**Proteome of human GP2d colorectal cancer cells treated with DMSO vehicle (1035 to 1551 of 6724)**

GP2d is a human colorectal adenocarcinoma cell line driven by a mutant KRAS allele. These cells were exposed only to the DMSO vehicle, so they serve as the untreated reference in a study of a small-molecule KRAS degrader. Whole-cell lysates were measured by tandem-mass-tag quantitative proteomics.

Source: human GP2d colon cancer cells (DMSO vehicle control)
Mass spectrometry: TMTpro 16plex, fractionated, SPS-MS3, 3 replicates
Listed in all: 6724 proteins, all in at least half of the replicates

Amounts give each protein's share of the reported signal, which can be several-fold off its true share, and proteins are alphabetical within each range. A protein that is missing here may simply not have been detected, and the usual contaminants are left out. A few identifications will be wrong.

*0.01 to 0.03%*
ATP-binding cassette sub-family F member 3 (ABCF3)
Palmitoyl-protein thioesterase ABHD10, mitochondrial (ABHD10)
sn-1-specific diacylglycerol lipase ABHD11 (ABHD11)
Abl interactor 1 (ABI1)
Complex I assembly factor ACAD9, mitochondrial (ACAD9)
Short-chain specific acyl-CoA dehydrogenase, mitochondrial (ACADS)
Short/branched chain specific acyl-CoA dehydrogenase, mitochondrial (ACADSB)
Acetyl-CoA acetyltransferase, mitochondrial (ACAT1)
Acetyl-CoA acetyltransferase, cytosolic (ACAT2)
Acyl-coenzyme A thioesterase 9, mitochondrial (ACOT9)
Peroxisomal acyl-coenzyme A oxidase 1 (ACOX1)
Acetyl-coenzyme A synthetase, cytoplasmic (ACSS2)
Disintegrin and metalloproteinase domain-containing protein 10 (ADAM10)
Double-stranded RNA-specific adenosine deaminase (ADAR)
Adenosine kinase (ADK)
Adenylosuccinate lyase (ADSL)
Acylglycerol kinase, mitochondrial (AGK)
Protein argonaute-2 (AGO2)
Protein ELYS (AHCTF1)
Ferroptosis suppressor protein 1 (AIFM2)
Aminoacyl tRNA synthase complex-interacting multifunctional protein 2 (AIMP2)
AH receptor-interacting protein (AIP)
Adenylate kinase isoenzyme 1 (AK1)
GTP:AMP phosphotransferase AK3, mitochondrial (AK3)
A-kinase anchor protein 1, mitochondrial (AKAP1)
Aflatoxin B1 aldehyde reductase member 2 (AKR7A2)
Aldehyde dehydrogenase family 3 member A2 (ALDH3A2)
Alpha-aminoadipic semialdehyde dehydrogenase (ALDH7A1)
Ankyrin-3 (ANK3)
Rabankyrin-5 (ANKFY1)
Acidic leucine-rich nuclear phosphoprotein 32 family member E (ANP32E)
Annexin A7 (ANXA7)
ADP-ribosylation factor 5 (ARF5)
Arfaptin-1 (ARFIP1)
Rho GTPase-activating protein 1 (ARHGAP1)
Rho GTPase-activating protein 35 (ARHGAP35)
Acid ceramidase (ASAH1)
Activating signal cointegrator 1 complex subunit 3 (ASCC3)
Asparagine synthetase [glutamine-hydrolyzing] (ASNS)
Outer mitochondrial transmembrane helix translocase (ATAD1)
Autophagy-related protein 16-1 (ATG16L1)
Endoplasmic reticulum transmembrane helix translocase (ATP13A1)
Sodium/potassium-transporting ATPase subunit beta-3 (ATP1B3)
Plasma membrane calcium-transporting ATPase 1 (ATP2B1)
V-type proton ATPase subunit B, brain isoform (ATP6V1B2)
V-type proton ATPase subunit C 1 (ATP6V1C1)
V-type proton ATPase subunit E 1 (ATP6V1E1/ATP6V1E2)
Ataxin-10 (ATXN10)
BAR/IMD domain-containing adapter protein 2 (BAIAP2)
Barrier-to-autointegration factor (BANF1)
Tyrosine-protein kinase BAZ1B (BAZ1B)
Pre-mRNA-splicing factor SPF27 (BCAS2)
Dual E2 ubiquitin-conjugating enzyme/E3 ubiquitin-protein ligase BIRC6 (BIRC6)
Ribosome biogenesis protein BMS1 homolog (BMS1)
Serine hydrolase BPHL (BPHL)
Basigin (BSG)
TATA-binding protein-associated factor 172 (BTAF1)
Transcription factor BTF3 homolog 4 (BTF3L4)
Mitotic checkpoint protein BUB3 (BUB3)
Ester hydrolase C11orf54 (C11orf54)
Complement component 1 Q subcomponent-binding protein, mitochondrial (C1QBP)
Soluble calcium-activated nucleotidase 1 (CANT1)
Cysteine--tRNA ligase, cytoplasmic (CARS1)
Caspase-3 (CASP3)
Caspase-6 (CASP6)
Carbonyl reductase [NADPH] 1 (CBR1)
Chromobox protein homolog 5 (CBX5)
Coiled-coil domain-containing protein 12 (CCDC12)
Mitochondrial potassium channel (CCDC51)
Membrane cofactor protein (CD46)
Serine/threonine-protein kinase MRCK beta (CDC42BPB)
Cell division cycle 5-like protein (CDC5L)
Parafibromin (CDC73)
Bile salt-activated lipase (CEL)
CUGBP Elav-like family member 1 (CELF1)
Cell surface hyaluronidase CEMIP2 (CEMIP2)
Centromere protein F (CENPF)
Calcium homeostasis endoplasmic reticulum protein (CHERP)
Anamorsin (CIAPIN1)
Creatine kinase U-type, mitochondrial (CKMT1A)
Claudin-3 (CLDN3)
Clathrin interactor 1 (CLINT1)
CAP-Gly domain-containing linker protein 2 (CLIP2)
Mitochondrial disaggregase (CLPB)
Putative lipid scramblase CLPTM1 (CLPTM1)
Carboxymethylenebutenolidase homolog (CMBL)
2',3'-cyclic-nucleotide 3'-phosphodiesterase (CNP)
Protein canopy homolog 3 (CNPY3)
Cytochrome c oxidase assembly factor 3 homolog, mitochondrial (COA3)
Cytochrome c oxidase assembly factor 6 homolog (COA6)
Conserved oligomeric Golgi complex subunit 4 (COG4)
Conserved oligomeric Golgi complex subunit 6 (COG6)
Conserved oligomeric Golgi complex subunit 7 (COG7)
COP9 signalosome complex subunit 4 (COPS4)
COP9 signalosome complex subunit 5 (COPS5)
COP9 signalosome complex subunit 8 (COPS8)
Coronin-1B (CORO1B)
Cytochrome c oxidase subunit 5B, mitochondrial (COX5B)
Copine-1 (CPNE1)
Copine-3 (CPNE3)
Oxygen-dependent coproporphyrinogen-III oxidase, mitochondrial (CPOX)
Cleavage and polyadenylation specificity factor subunit 3 (CPSF3)
Crk-like protein (CRKL)
Crooked neck-like protein 1 (CRNKL1)
Quinone oxidoreductase (CRYZ)
Cysteine and glycine-rich protein 1 (CSRP1)
Cystatin-B (CSTB)
Cleavage stimulation factor subunit 3 (CSTF3)
CTP synthase 2 (CTPS2)
RNA polymerase-associated protein CTR9 homolog (CTR9)
Lanosterol 14-alpha demethylase (CYP51A1)
m7GpppX diphosphatase (DCPS)
Deoxycytidylate deaminase (DCTD)
DCN1-like protein 1 (DCUN1D1)
Aromatic-L-amino-acid decarboxylase (DDC)
Probable ATP-dependent RNA helicase DDX23 (DDX23)
ATP-dependent RNA helicase DDX3X (DDX3X)
Probable ATP-dependent RNA helicase DDX47 (DDX47)
7-dehydrocholesterol reductase (DHCR7)
ATP-dependent RNA helicase DHX29 (DHX29)
Probable ATP-dependent RNA helicase DHX37 (DHX37)
Death-inducer obliterator 1 (DIDO1)
Exosome complex exonuclease RRP44 (DIS3)
H/ACA ribonucleoprotein complex subunit DKC1 (DKC1)
Disks large homolog 3 (DLG3)
Dystrophin (DMD)
Dynein axonemal assembly factor 5 (DNAAF5)
DnaJ homolog subfamily B member 1 (DNAJB1)
DnaJ homolog subfamily C member 10 (DNAJC10)
DnaJ homolog subfamily C member 11 (DNAJC11)
DnaJ homolog subfamily C member 13 (DNAJC13)
Mitochondrial import inner membrane translocase subunit TIM14 (DNAJC19)
DnaJ homolog subfamily C member 2 (DNAJC2)
DnaJ homolog subfamily C member 7 (DNAJC7)
Deoxynucleotidyltransferase terminal-interacting protein 2 (DNTTIP2)
Dipeptidase 1 (DPEP1)
Dipeptidyl peptidase 4 (DPP4)
Desmocollin-2 (DSC2)
tRNA-dihydrouridine(47) synthase [NAD(P)(+)]-like (DUS3L)
Cytoplasmic dynein 1 light intermediate chain 2 (DYNC1LI2)
Probable rRNA-processing protein EBP2 (EBNA1BP2)
Enhancer of mRNA-decapping protein 4 (EDC4)
Epidermal growth factor receptor (EGFR)
Eukaryotic translation initiation factor 2D (EIF2D)
Eukaryotic translation initiation factor 3 subunit H (EIF3H)
Eukaryotic translation initiation factor 5 (EIF5)
Eukaryotic translation initiation factor 5A-1 (EIF5A/EIF5AL1)
Eukaryotic translation initiation factor 6 (EIF6)
Elongin-C (ELOC)
Elongator complex protein 1 (ELP1)
Emerin (EMD)
Endonuclease domain-containing 1 protein (ENDOD1)
Ephrin type-B receptor 3 (EPHB3)
Epoxide hydrolase 1 (EPHX1)
Bifunctional epoxide hydrolase 2 (EPHX2)
Epidermal growth factor receptor substrate 15-like 1 (EPS15L1)
Epidermal growth factor receptor kinase substrate 8-like protein 2 (EPS8L2)
Endoplasmic reticulum aminopeptidase 2 (ERAP2)
S-formylglutathione hydrolase (ESD)
Epithelial splicing regulatory protein 1 (ESRP1)
Persulfide dioxygenase ETHE1, mitochondrial (ETHE1)
Exocyst complex component 7 (EXOC7)
Fatty acid-binding protein, liver (FABP1)
Fanconi anemia group I protein (FANCI)
Phenylalanine--tRNA ligase alpha subunit (FARSA)
FAST kinase domain-containing protein 2, mitochondrial (FASTKD2)
Fermitin family homolog 1 (FERMT1)
Four and a half LIM domains protein 2 (FHL2)
Protein flightless-1 homolog (FLII)
Flotillin-2 (FLOT2)
Ketosamine-3-kinase (FN3KRP)
Forkhead box protein K1 (FOXK1)
pre-rRNA 2'-O-ribose RNA methyltransferase FTSJ3 (FTSJ3)
Far upstream element-binding protein 3 (FUBP3)
Lysosomal alpha-glucosidase (GAA)
UDP-glucose 4-epimerase (GALE)
Polypeptide N-acetylgalactosaminyltransferase 2 (GALNT2)
Gigaxonin (GAN)
GTPase-activating protein and VPS9 domain-containing protein 1 (GAPVD1)
H/ACA ribonucleoprotein complex subunit 1 (GAR1)
Glutamine amidotransferase-like class 1 domain-containing protein 3, mitochondrial (GATD3)
GRIP and coiled-coil domain-containing protein 2 (GCC2)
Rab GDP dissociation inhibitor alpha (GDI1)
ATPase GET3 (GET3)
GDP-L-fucose synthase (GFUS)
GRB10-interacting GYF protein 2 (GIGYF2)
Beta-galactosidase (GLB1)
GDP-mannose 4,6 dehydratase (GMDS)
Guanine nucleotide-binding protein subunit alpha-13 (GNA13)
Bifunctional UDP-N-acetylglucosamine 2-epimerase/N-acetylmannosamine kinase (GNE)
Guanine nucleotide-binding protein-like 1 (GNL1)
Nucleolar GTP-binding protein 2 (GNL2)
N-acetylglucosamine-6-sulfatase (GNS)
Protein GOLM2 (GOLM2)
Alanine aminotransferase 2 (GPT2)
G-rich sequence factor 1 (GRSF1)
Maleylacetoacetate isomerase (GSTZ1)
General transcription factor 3C polypeptide 1 (GTF3C1)
GTP-binding protein 4 (GTPBP4)
Histone H1.10 (H1-10)
Histone H2A type 1 (H2AC11/H2AC14/H2AC12/…)
Very-long-chain (3R)-3-hydroxyacyl-CoA dehydratase 2 (HACD2)
Histone acetyltransferase type B catalytic subunit (HAT1)
Hepatoma-derived growth factor-related protein 2 (HDGFL2)
Hephaestin (HEPH)
Beta-hexosaminidase subunit alpha (HEXA)
3-hydroxyisobutyryl-CoA hydrolase, mitochondrial (HIBCH)
Porphobilinogen deaminase (HMBS)
High mobility group protein B2 (HMGB2)
Hydroxymethylglutaryl-CoA lyase, mitochondrial (HMGCL)
Heterogeneous nuclear ribonucleoprotein H (HNRNPH1)
Protein Hook homolog 1 (HOOK1)
Heterochromatin protein 1-binding protein 3 (HP1BP3)
Heat shock 70 kDa protein 4 (HSPA4)
Protein HTATIP2 (HTATIP2)
Isocitrate dehydrogenase [NAD] subunit alpha, mitochondrial (IDH3A)
Immunoglobulin-binding protein 1 (IGBP1)
Insulin-like growth factor 2 mRNA-binding protein 2 (IGF2BP2)
Integrator complex subunit 13 (INTS13)
Isochorismatase domain-containing protein 1 (ISOC1)
IST1 homolog (IST1)
Inositol 1,4,5-trisphosphate-gated calcium channel ITPR3 (ITPR3)
Kinesin-like protein KIF20A (KIF20A)
Histone-lysine N-methyltransferase 2B (KMT2B)
Kinetochore-associated protein 1 (KNTC1)
Importin subunit alpha-1 (KPNA2)
Protein KRI1 homolog (KRI1)
KRR1 small subunit processome component homolog (KRR1)
Ladinin-1 (LAD1)
Laminin subunit beta-1 (LAMB1)
La-related protein 4B (LARP4B)
La-related protein 7 (LARP7)
LIM and SH3 domain protein 1 (LASP1)
LEM domain-containing protein 2 (LEMD2)
DNA ligase 1 (LIG1)
LIM and senescent cell antigen-like-containing domain protein 1 (LIMS1/LIMS2)
LLGL scribble cell polarity complex component 2 (LLGL2)
Protein ERGIC-53 (LMAN1)
Leucyl-cystinyl aminopeptidase (LNPEP)
Lysophosphatidylcholine acyltransferase 1 (LPCAT1)
Lysophospholipid acyltransferase 5 (LPCAT3)
Protein LSM12 (LSM12)
Lanosterol synthase (LSS)
Leucine zipper protein 1 (LUZP1)
Tyrosine-protein kinase Lyn (LYN)
Leucine zipper transcription factor-like protein 1 (LZTFL1)
Mitotic spindle assembly checkpoint protein MAD2A (MAD2L1)
Amine oxidase [flavin-containing] A (MAOA)
Dual specificity mitogen-activated protein kinase kinase 3 (MAP2K3)
Microtubule-associated protein (MAP4)
Ensconsin (MAP7)
Mitogen-activated protein kinase 14 (MAPK14)
Muscleblind-like protein 1 (MBNL1)
Mediator of DNA damage checkpoint protein 1 (MDC1)
NADP-dependent malic enzyme (ME1)
Methionine aminopeptidase 1 (METAP1)
Mitotic interactor and substrate of PLK1 (MISP)
Protein MIX23 (MIX23)
MOB kinase activator 1B (MOB1B/MOB1A)
Helicase MOV-10 (MOV10)
Large ribosomal subunit protein uL1m (MRPL1)
Large ribosomal subunit protein uL13m (MRPL13)
Large ribosomal subunit protein uL15m (MRPL15)
Large ribosomal subunit protein uL23m (MRPL23)
Large ribosomal subunit protein mL38 (MRPL38)
Large ribosomal subunit protein uL29m (MRPL47)
Large ribosomal subunit protein bL9m (MRPL9)
Cytochrome c oxidase subunit 2 (MT-CO2)
S-methyl-5'-thioadenosine phosphorylase (MTAP)
Serine/threonine-protein kinase mTOR (MTOR)
Poly(A) RNA polymerase, mitochondrial (MTPAP)
Myeloid-derived growth factor (MYDGF)
Unconventional myosin-Ie (MYO1E)
Nascent polypeptide-associated complex subunit alpha, muscle-specific form (NACA)
Nicotinamide phosphoribosyltransferase (NAMPT)
NAD(P)H-hydrate epimerase (NAXE)
Condensin complex subunit 1 (NCAPD2)
Nuclear receptor corepressor 1 (NCOR1)
Cytochrome c oxidase subunit NDUFA4 (NDUFA4)
NADH dehydrogenase [ubiquinone] 1 alpha subcomplex subunit 9, mitochondrial (NDUFA9)
NADH dehydrogenase [ubiquinone] iron-sulfur protein 2, mitochondrial (NDUFS2)
NADH dehydrogenase [ubiquinone] iron-sulfur protein 3, mitochondrial (NDUFS3)
NADH dehydrogenase [ubiquinone] flavoprotein 2, mitochondrial (NDUFV2)
Serine/threonine-protein kinase Nek9 (NEK9)
Na(+)/H(+) exchange regulatory cofactor NHE-RF1 (NHERF1)
60S ribosomal export protein NMD3 (NMD3)
Glycylpeptide N-tetradecanoyltransferase 1 (NMT1)
Nucleolar complex protein 2 homolog (NOC2L)
Nucleolar complex protein 4 homolog (NOC4L)
Nucleolar protein 14 (NOP14)
Nuclear protein localization protein 4 homolog (NPLOC4)
NAD(P)H dehydrogenase [quinone] 1 (NQO1)
Sterol-4-alpha-carboxylate 3-dehydrogenase, decarboxylating (NSDHL)
5'-nucleotidase domain-containing protein 1 (NT5DC1)
NAD-capped RNA hydrolase NUDT12 (NUDT12)
Nucleotide triphosphate diphosphatase NUDT15 (NUDT15)
ADP-ribose pyrophosphatase, mitochondrial (NUDT9)
Nuclear pore complex protein Nup133 (NUP133)
Nuclear pore complex protein Nup160 (NUP160)
Nuclear pore complex protein Nup50 (NUP50)
Nucleoporin p54 (NUP54)
Nuclear pore complex protein Nup85 (NUP85)
Nuclear pore complex protein Nup88 (NUP88)
Nuclear RNA export factor 1 (NXF1)
Protein O-GlcNAcase (OGA)
Polyadenylate-binding protein 1 (PABPC1)
Protein kinase C and casein kinase substrate in neurons protein 2 (PACSIN2)
Protein kinase C and casein kinase substrate in neurons protein 3 (PACSIN3)
Protein-arginine deiminase type-2 (PADI2)
RNA polymerase II-associated factor 1 homolog (PAF1)
Paladin (PALD1)
4'-phosphopantetheine phosphatase (PANK4)
Bifunctional 3'-phosphoadenosine 5'-phosphosulfate synthase 1 (PAPSS1)
Alpha-parvin (PARVA)
Lymphokine-activated killer T-cell-originated protein kinase (PBK)
Protein polybromo-1 (PBRM1)
Pyruvate carboxylase, mitochondrial (PC)
Propionyl-CoA carboxylase beta chain, mitochondrial (PCCB)
PCI domain-containing protein 2 (PCID2)
Phosphoenolpyruvate carboxykinase [GTP], mitochondrial (PCK2)
Pericentriolar material 1 protein (PCM1)
Protein-L-isoaspartate(D-aspartate) O-methyltransferase (PCMT1)
Programmed cell death protein 5 (PDCD5)
2',5'-phosphodiesterase 12 (PDE12)
Pyruvate dehydrogenase E1 component subunit alpha, somatic form, mitochondrial (PDHA1)
Pyruvate dehydrogenase protein X component, mitochondrial (PDHX)
Pescadillo homolog (PES1)
Prefoldin subunit 2 (PFDN2)
Serine/threonine-protein phosphatase PGAM5, mitochondrial (PGAM5)
Phosphoacetylglucosamine mutase (PGM3)
Prohibitin 1 (PHB1)
14 kDa phosphohistidine phosphatase (PHPT1)
Peptidyl-prolyl cis-trans isomerase NIMA-interacting 4 (PIN4)
Phosphatidylinositol transfer protein beta isoform (PITPNB)
Serine/threonine-protein kinase N2 (PKN2)
Procollagen-lysine,2-oxoglutarate 5-dioxygenase 1 (PLOD1)
Pyridoxal phosphate homeostasis protein (PLPBP)
Phosphomannomutase 2 (PMM2)
Mitochondrial-processing peptidase subunit alpha (PMPCA)
Mitochondrial-processing peptidase subunit beta (PMPCB)
Polymerase delta-interacting protein 2 (POLDIP2)
Polymerase delta-interacting protein 3 (POLDIP3)
DNA-directed RNA polymerases I, II, and III subunit RPABC1 (POLR2E)
Ribonucleases P/MRP protein subunit POP1 (POP1)
Phosphopantothenate--cysteine ligase (PPCS)
Peptidyl-prolyl cis-trans isomerase F, mitochondrial (PPIF)
Peptidyl-prolyl cis-trans isomerase G (PPIG)
Peptidyl-prolyl cis-trans isomerase H (PPIH)
Protein phosphatase 1 regulatory subunit 12A (PPP1R12A)
Protein phosphatase 1 regulatory subunit 7 (PPP1R7)
Serine/threonine-protein phosphatase 2A 55 kDa regulatory subunit B alpha isoform (PPP2R2A)
Serine/threonine-protein phosphatase 2A 56 kDa regulatory subunit epsilon isoform (PPP2R5E)
Serine/threonine-protein phosphatase 4 regulatory subunit 2 (PPP4R2)
Serine/threonine-protein phosphatase 4 regulatory subunit 3A (PPP4R3A)
Palmitoyl-protein thioesterase 1 (PPT1)
Peptidylprolyl isomerase domain and WD repeat-containing protein 1 (PPWD1)
Peroxiredoxin-2 (PRDX2)
Guanine nucleotide-exchange factor SEC12 (PREB)
5'-AMP-activated protein kinase subunit gamma-1 (PRKAG1)
cAMP-dependent protein kinase type II-alpha regulatory subunit (PRKAR2A)
Protein arginine N-methyltransferase 5 (PRMT5)
Serine/threonine-protein kinase PRP4 homolog (PRP4K)
Ribose-phosphate pyrophosphokinase 2 (PRPS2)
Proteasome subunit alpha type-2 (PSMA2)
Proteasome subunit beta type-5 (PSMB5)
26S proteasome non-ATPase regulatory subunit 7 (PSMD7)
26S proteasome non-ATPase regulatory subunit 8 (PSMD8)
Proteasome activator complex subunit 3 (PSME3)
Proteasome inhibitor PI31 subunit (PSMF1)
Proteasome assembly chaperone 1 (PSMG1)
Paraspeckle component 1 (PSPC1)
Prostaglandin reductase 1 (PTGR1)
Focal adhesion kinase 1 (PTK2)
Inactive tyrosine-protein kinase 7 (PTK7)
Tyrosine-protein phosphatase non-receptor type 1 (PTPN1)
Pyrroline-5-carboxylate reductase 2 (PYCR2)
Glycogen phosphorylase, liver form (PYGL)
Ras-related protein Rab-10 (RAB10)
Rab11 family-interacting protein 1 (RAB11FIP1)
Ras-related protein Rab-25 (RAB25)
Ras-related protein Rab-5C (RAB5C)
Ras-related protein Rab-8A (RAB8A)
RNA-binding protein Raly (RALY)
RNA-binding protein 15 (RBM15)
Splicing factor 45 (RBM17)
Regulator of chromosome condensation (RCC1)
Radixin (RDX)
ATP-dependent DNA helicase Q1 (RECQL)
All-trans-retinol 13,14-reductase (RETSAT)
Oligoribonuclease, mitochondrial (REXO2)
Replication factor C subunit 1 (RFC1)
Replication factor C subunit 2 (RFC2)
Mitochondrial Rho GTPase 2 (RHOT2)
Telomere-associated protein RIF1 (RIF1)
E3 ubiquitin-protein ligase BRE1A (RNF20)
E3 ubiquitin-protein ligase BRE1B (RNF40)
Rho-associated protein kinase 2 (ROCK2)
Ribose-5-phosphate isomerase (RPIA)
Large ribosomal subunit protein uL5 (RPL11)
Large ribosomal subunit protein uL22 (RPL17)
Large ribosomal subunit protein uL24 (RPL26/RPL26L1)
Large ribosomal subunit protein eL28 (RPL28)
Large ribosomal subunit protein eL37 (RPL37)
Large ribosomal subunit protein eL43 (RPL37A)
Large ribosomal subunit protein eL38 (RPL38)
Large ribosomal subunit protein uL2 (RPL8)
Large ribosomal subunit protein P2 (RPLP2)
Small ribosomal subunit protein eS10 (RPS10)
Small ribosomal subunit protein uS10 (RPS20)
Ribosomal RNA processing protein 1 homolog A (RRP1)
Ribosome biogenesis regulatory protein homolog (RRS1)
SUMO-activating enzyme subunit 1 (SAE1)
Scaffold attachment factor B2 (SAFB2)
Small COPII coat GTPase SAR1B (SAR1B)
Serine--tRNA ligase, mitochondrial (SARS2)
U4/U6.U5 tri-snRNP-associated protein 1 (SART1)
Spliceosome associated factor 3, U4/U6 recycling protein (SART3)
N-terminal kinase-like protein (SCYL1)
Protein SDA1 homolog (SDAD1)
Stromal cell-derived factor 2-like protein 1 (SDF2L1)
Vesicle-trafficking protein SEC22b (SEC22B)
Protein transport protein Sec23A (SEC23A)
Protein transport protein Sec61 subunit beta (SEC61B)
Translocation protein SEC62 (SEC62)
Septin-10 (SEPTIN10)
Leukocyte elastase inhibitor (SERPINB1)
Splicing factor 3A subunit 2 (SF3A2)
Sphingosine-1-phosphate lyase 1 (SGPL1)
S-phase kinase-associated protein 1 (SKP1)
Electrogenic aspartate/glutamate antiporter SLC25A13, mitochondrial (SLC25A13)
Long-chain fatty acid transport protein 4 (SLC27A4)
Metal cation symporter ZIP14 (SLC39A14)
Large neutral amino acids transporter small subunit 1 (SLC7A5)
SAFB-like transcription modulator (SLTM)
Survival of motor neuron-related-splicing factor 30 (SMNDC1)
Spermine synthase (SMS)
WD40 repeat-containing protein SMU1 (SMU1)
Synaptosomal-associated protein 23 (SNAP23)
U1 small nuclear ribonucleoprotein 70 kDa (SNRNP70)
Sorting nexin-2 (SNX2)
Sorting nexin-4 (SNX4)
Sorting nexin-6 (SNX6)
Sorting nexin-9 (SNX9)
Sorbin and SH3 domain-containing protein 1 (SORBS1)
Sperm-associated antigen 7 (SPAG7)
Steroid receptor RNA activator 1 (SRA1)
Serine/arginine repetitive matrix protein 1 (SRRM1)
Serine/arginine-rich splicing factor 2 (SRSF2)
Translocon-associated protein subunit delta (SSR4)
START domain-containing protein 10 (STARD10)
Double-stranded RNA-binding protein Staufen homolog 1 (STAU1)
Metalloreductase STEAP3 (STEAP3)
STE20/SPS1-related proline-alanine-rich protein kinase (STK39)
Stathmin (STMN1)
Spermatid perinuclear RNA-binding protein (STRBP)
E3 ubiquitin-protein ligase CHIP (STUB1)
Syntaxin-binding protein 3 (STXBP3)
SURP and G-patch domain-containing protein 1 (SUGP1)
Symplekin (SYMPK)
E3 ubiquitin-protein ligase synoviolin (SYVN1)
Transforming acidic coiled-coil-containing protein 2 (TACC2)
Threonine--tRNA ligase, mitochondrial (TARS2)
Transducin beta-like protein 2 (TBL2)
Transducin beta-like protein 3 (TBL3)
Protein TFG (TFG)
Thyroid hormone receptor-associated protein 3 (THRAP3)
Mitochondrial import inner membrane translocase subunit Tim23 (TIMM23/TIMM23B)
Triokinase/FMN cyclase (TKFC)
Talin-2 (TLN2)
Transmembrane 9 superfamily member 4 (TM9SF4)
TATA element modulatory factor (TMF1)
Tropomodulin-3 (TMOD3)
Transportin-3 (TNPO3)
Transformer-2 protein homolog beta (TRA2B)
Tripartite motif-containing protein 2 (TRIM2)
E3 ubiquitin-protein ligase TRIM33 (TRIM33)
E3 ubiquitin-protein ligase TRIP12 (TRIP12)
Telomerase RNA component interacting RNase (TRIR)
tRNA (guanine(26)-N(2))-dimethyltransferase (TRMT1)
Transformation/transcription domain-associated protein (TRRAP)
Elongation factor Ts, mitochondrial (TSFM)
Translin-associated protein X (TSNAX)
Tetratricopeptide repeat protein 1 (TTC1)
Gamma-taxilin (TXLNG)
Uveal autoantigen with coiled-coil domains and ankyrin repeats (UACA)
Ubiquitin-conjugating enzyme E2 K (UBE2K)
Ubiquitin-conjugating enzyme E2 T (UBE2T)
Ubiquitin-protein ligase E3A (UBE3A)
Nucleolar transcription factor 1 (UBTF)
Ubiquitin recognition factor in ER-associated degradation protein 1 (UFD1)
Uridine 5'-monophosphate synthase (UMPS)
Regulator of nonsense transcripts 2 (UPF2)
Cytochrome b-c1 complex subunit 7 (UQCRB)
Cytochrome b-c1 complex subunit 1, mitochondrial (UQCRC1)
Cytochrome b-c1 complex subunit 6, mitochondrial (UQCRH/UQCRHL)
Ubiquitin carboxyl-terminal hydrolase 15 (USP15)
Ubiquitin carboxyl-terminal hydrolase 47 (USP47)
U3 small nucleolar RNA-associated protein 15 homolog (UTP15)
U3 small nucleolar RNA-associated protein 6 homolog (UTP6)
Vasodilator-stimulated phosphoprotein (VASP)
Serine/threonine-protein kinase VRK1 (VRK1)
Wings apart-like protein homolog (WAPL)
WASH complex subunit 4 (WASHC4)
WASH complex subunit 5 (WASHC5)
WW domain-binding protein 11 (WBP11)
WD repeat-containing protein 3 (WDR3)
WD repeat-containing protein 44 (WDR44)
WD repeat-containing protein 48 (WDR48)
Pre-mRNA-splicing factor SYF1 (XAB2)
Xaa-Pro aminopeptidase 3 (XPNPEP3)
Exportin-7 (XPO7)
14-3-3 protein eta (YWHAH)
Zinc finger CCCH domain-containing protein 15 (ZC3H15)
Zinc finger CCCH-type antiviral protein 1 (ZC3HAV1)
Zinc finger RNA-binding protein (ZFR)
Zinc finger protein 638 (ZNF638)
Centromere/kinetochore protein zw10 homolog (ZW10)